Homo sapiens PTGER2 Prostaglandin E2 receptor EP2 subtype

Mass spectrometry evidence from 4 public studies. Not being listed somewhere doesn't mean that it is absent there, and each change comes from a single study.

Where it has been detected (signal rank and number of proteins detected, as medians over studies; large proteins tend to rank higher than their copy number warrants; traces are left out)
* soleus muscle — #1200 of 5800 (1 study)
* IMR-90 cells — #3600 of 7500 (1 study)

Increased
* differentiation day 1 (24 h) vs proliferating myoblasts (day -1) — immortalized human KM155C25 skeletal muscle satellite cells — 1.6-fold (n=3)
* differentiation day 2 (48 h) vs proliferating myoblasts (day -1) — immortalized human KM155C25 skeletal muscle satellite cells — 1.6-fold (n=3)
* differentiation day 3 (72 h) vs proliferating myoblasts (day -1) — immortalized human KM155C25 skeletal muscle satellite cells — 1.6-fold (n=3)
* differentiation day 4 (96 h) vs proliferating myoblasts (day -1) — immortalized human KM155C25 skeletal muscle satellite cells — 1.5-fold (n=3)
* hypoxia (1% O2, 24 h) vs normoxia (20% O2, 24 h) — primary proximal tubular epithelial cells cultured from human kidney — 1.3-fold (n=3)